PNP Purine nucleoside phosphorylase, Sus scrofa [A0A287A2Y1]

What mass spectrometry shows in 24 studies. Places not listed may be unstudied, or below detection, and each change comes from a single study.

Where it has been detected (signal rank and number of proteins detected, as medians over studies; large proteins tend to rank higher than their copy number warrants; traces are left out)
• stomach fundus; no. 55 of 2400 (1 study)
• kidney; no. 170 of 3300 (1 study)
• stomach pylorus; no. 390 of 3000 (1 study)
• pancreatic ductal organoids; no. 800 of 8300 (1 study)
• lung; no. 650 of 4600 (1 study)
• oocytes; no. 400 of 1700 (1 study)
• ileum; no. 670 of 3300 (1 study)
• pituitary gland; no. 940 of 6400 (1 study)
• jejunum (Sus scrofa domesticus with Porcine epidemic diarrhea virus); no. 430 of 1300 (1 study)
• IPEC-J2 cells (Sus scrofa with Salmonella enterica); no. 580 of 2100 (1 study)
• lung; no. 850 of 4200 (2 studies, 660 to 1000)
• peripheral blood mononuclear cells; no. 700 of 2800 (1 study)
• small intestine submucosa; no. 480 of 1300 (1 study)
• IPEC-J2 cells; no. 600 of 2000 (1 study)
• jejunum; no. 810 of 3500 (1 study)
• caudate nucleus; no. 1000 of 5100 (1 study)
• distal colon; no. 850 of 3200 (1 study)
• anterior pituitary cells; no. 1200 of 6400 (1 study)
• duodenum; no. 960 of 3500 (1 study)
• lung upper lobe; no. 900 of 2900 (1 study)
• lung lower lobe; no. 1000 of 3200 (1 study)
• vocal fold; no. 740 of 1600 (1 study)
• jejunum; no. 710 of 1300 (1 study)
• blood plasma; no. 640 of 1000 (1 study)
• endometrium; no. 1600 of 5100 (1 study)
• airway leukocytes; no. 1100 of 2400 (1 study)
• cerebral cortex; no. 1600 of 4600 (1 study)
• cecum; no. 1500 of 3500 (1 study)
• artery; no. 1200 of 2100 (1 study)
• breast; no. 1300 of 2200 (1 study)
• proximal colon; no. 1700 of 3500 (1 study)
• granulosa cells; no. 1600 of 3100 (1 study)
• right atrium; no. 2300 of 5200 (1 study)
• left atrium; no. 2600 of 5200 (1 study)
• right ventricle; no. 2800 of 5000 (1 study)
• left ventricle; no. 2900 of 5000 (1 study)
• pancreas; no. 3600 of 6500 (2 studies, 3300 to 3900)

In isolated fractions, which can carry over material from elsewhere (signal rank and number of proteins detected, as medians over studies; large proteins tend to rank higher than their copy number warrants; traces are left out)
• kidney, cytosol; no. 130 of 1600 (1 study)
• seminal plasma, extracellular vesicles; no. 450 of 1700 (1 study)

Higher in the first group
• jejunum of 7-day-old piglets | PEDV infection vs uninfected control | 2.1× (n=7)